## Arabidopsis thaliana AHL5 – AT-hook motif nuclear-localized protein 5

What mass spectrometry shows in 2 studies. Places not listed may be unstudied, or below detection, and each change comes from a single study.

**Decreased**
  8-day-old dark-grown seedlings of Arabidopsis thaliana | lon1-1 mutant vs wild type Col-0 | 2.2x (n=3)

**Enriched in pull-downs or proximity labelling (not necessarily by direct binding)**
  GFP-trap pull-downs from nuclei of Arabidopsis thaliana shoot tissue | AP1 pull-down vs YFP alone | 2.1x (n=3)
  GFP-trap pull-downs from nuclei of Arabidopsis thaliana shoot tissue | CHR4 pull-down vs YFP alone | 3x (n=3)